**Bacillus subtilis Glutamate synthase [NADPH] small chain (gltB)**

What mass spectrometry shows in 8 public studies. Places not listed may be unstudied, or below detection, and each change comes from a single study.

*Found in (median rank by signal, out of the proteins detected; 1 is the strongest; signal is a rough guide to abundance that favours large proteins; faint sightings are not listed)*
cultured cells  #370 of 1700 (5 studies, 110 to 1200)
pellicle biofilm  #1000 of 2500 (1 study)

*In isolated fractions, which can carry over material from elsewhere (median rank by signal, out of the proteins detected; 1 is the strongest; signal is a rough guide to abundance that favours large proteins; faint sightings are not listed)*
cultured cells, cytosol  #260 of 1100 (1 study)

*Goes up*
transition phase vs late exponential phase, wild type, in Bacillus subtilis 168 cells grown in LB: 2-fold (n=4)
20 h vs 8 h of biofilm growth, in pellicle biofilm of Bacillus subtilis NCIB 3610: 2-fold (n=3)

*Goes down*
subtilin-induced IsaA production (2 h) vs non-induced, in cytosolic fraction of Bacillus subtilis 168 carrying pRAG3::isaA grown in LB medium: quantified only in non-induced (n=3)
1 mM diamide for 1 h vs untreated control, in cytosolic proteins of Bacillus subtilis 168 trp+ grown in Belitsky minimal medium: 2.5-fold (n=3)